Title: TGGT1_202900 – zinc finger (CCCH type) motif-containing protein, Toxoplasma gondii

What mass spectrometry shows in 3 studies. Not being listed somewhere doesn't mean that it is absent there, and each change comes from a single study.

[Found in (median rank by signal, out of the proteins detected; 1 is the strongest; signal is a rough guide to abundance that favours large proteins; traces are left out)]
* tachyzoites — no. 2100 of 4800 (2 studies, 1700 to 2400)

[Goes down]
* Toxoplasma gondii tachyzoites (RH dKU80 background) complemented with TgPRO, grown in human fibroblasts and isolated; RNA-binding-deficient TgPRO mutant vs wild-type TgPRO, both at ambient 21% oxygen: 3-fold (n=3)
* Toxoplasma gondii tachyzoites (RH dKU80 background) complemented with TgPRO, grown in human fibroblasts and isolated; RNA-binding-deficient TgPRO mutant vs wild-type TgPRO, both at reduced 1% oxygen: 1.8-fold (n=3)